ANK3 Ankyrin 3 in Bos taurus

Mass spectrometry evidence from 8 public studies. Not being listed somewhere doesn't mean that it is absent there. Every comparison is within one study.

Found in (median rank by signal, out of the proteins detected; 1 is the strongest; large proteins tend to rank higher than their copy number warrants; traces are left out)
- arcuate nucleus  no. 160 of 4300 (1 study)
- rumen epithelium  no. 180 of 3000 (1 study)
- kidney  no. 270 of 5200 (1 study)
- cumulus cells  no. 340 of 2100 (1 study)
- anterior pituitary  no. 1100 of 3800 (1 study)

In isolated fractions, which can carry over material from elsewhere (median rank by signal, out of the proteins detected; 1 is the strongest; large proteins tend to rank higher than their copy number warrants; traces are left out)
- lens cortex, insoluble fraction  no. 310 of 1200 (1 study)
- heart, mitochondria  no. 1000 of 3500 (1 study)

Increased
- primary bovine myoblast lines derived from skeletal muscle and expanded in culture | conventional differentiation medium vs undifferentiated myoblasts in myoblast medium | 1.4-fold (n=2)

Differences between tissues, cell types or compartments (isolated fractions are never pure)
- insoluble fraction of lens cortex fiber cells from bovine lenses | outer cortex region 2 vs inner cortex | 2.6-fold higher (n=4)